# Rattus norvegicus Ugt2b1 – UDP-glucuronosyltransferase 2B1

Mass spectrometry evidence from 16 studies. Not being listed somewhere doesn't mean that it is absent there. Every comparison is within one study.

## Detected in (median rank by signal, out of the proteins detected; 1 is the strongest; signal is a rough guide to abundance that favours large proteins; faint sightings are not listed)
primary hepatocytes | #380 of 2200 (1 study)
liver | #610 of 3000 (14 studies, middle half 300 to 850)
kidney | #820 of 2800 (2 studies, 350 to 1300)
spleen | #1100 of 2600 (1 study)
testis | #1300 of 2900 (2 studies, 950 to 1600)
lung | #1300 of 2700 (1 study)

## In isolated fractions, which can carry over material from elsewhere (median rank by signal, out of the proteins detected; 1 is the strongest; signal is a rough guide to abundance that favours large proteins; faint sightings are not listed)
liver, microsomes | #140 of 5400 (1 study)

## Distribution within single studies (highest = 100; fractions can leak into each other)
liver 100, kidney 27, testis 6, spleen 3, down to lung 2

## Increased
liver of adult male Sprague-Dawley rats fed a standard diet | low-dose disulfiram vs control diet | 2.7-fold (n=8)
liver of adult male Sprague-Dawley rats fed a standard diet | high-dose disulfiram vs control diet | 3.8-fold (n=8)

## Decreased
liver of rats | ZSF1 obese HFpEF vs WKY control | 2.2-fold (n=5)

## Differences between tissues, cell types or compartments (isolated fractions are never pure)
Rattus norvegicus | brain vs liver | quantified only in liver (n=3)
Rattus norvegicus | kidney vs lung | 13-fold higher (n=8, technical repeats)
Rattus norvegicus | testis vs liver, both fresh frozen | 15-fold lower (n=4)